**Saccharomyces cerevisiae Small ribosomal subunit protein bS16m (MRPS16)**

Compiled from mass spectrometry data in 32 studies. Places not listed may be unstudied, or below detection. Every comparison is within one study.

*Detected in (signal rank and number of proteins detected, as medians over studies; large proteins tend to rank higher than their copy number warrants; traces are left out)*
  cultured cells — #1800 of 3800 (26 studies, middle half 1300 to 2400)

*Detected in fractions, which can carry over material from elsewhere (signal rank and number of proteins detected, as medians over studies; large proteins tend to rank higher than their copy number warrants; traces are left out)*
  cultured cells, mitochondria — #220 of 2600 (5 studies, 160 to 480)

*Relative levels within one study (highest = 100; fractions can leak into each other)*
  fractions of cultured cells: 3,000 g pellet 100, 1,000 g pellet 92, 6,000 g pellet 27

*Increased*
  oleate vs glucose as carbon source — whole cells of Saccharomyces cerevisiae strain BY4741 — 1.5× (n=4)

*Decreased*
  rpn4 deletion vs wild type, both untreated — wild-type Saccharomyces cerevisiae cells grown in SCD medium — 1.6× (n=4)
  nitrogen limitation (C/N 30) vs carbon limitation — Saccharomyces cerevisiae chemostat cultures at dilution rate 0.2 per hour — 1.8× (n=2)
  nitrogen limitation (C/N 50) vs carbon limitation — Saccharomyces cerevisiae chemostat cultures at dilution rate 0.2 per hour — 2.5× (n=2)
  10 h vs 0 h in sporulation medium — diploid SK1 budding yeast cells — 1.6× (n=3)
  prior heat shock vs no heat shock, 1 h glucose starvation with antimycin A — haploid Saccharomyces cerevisiae cells grown in SCD medium — 1.6× (n=4)
  37 °C vs 23 °C in wild type — mitochondria isolated from Saccharomyces cerevisiae YPH499 cells — 2.1× (n=4)

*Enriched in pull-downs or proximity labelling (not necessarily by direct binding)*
  FLAG-tagged Jlp2 pull-down vs HA-tagged Jlp2 control — anti-FLAG pull-downs from Saccharomyces cerevisiae cells — 12× (n=4)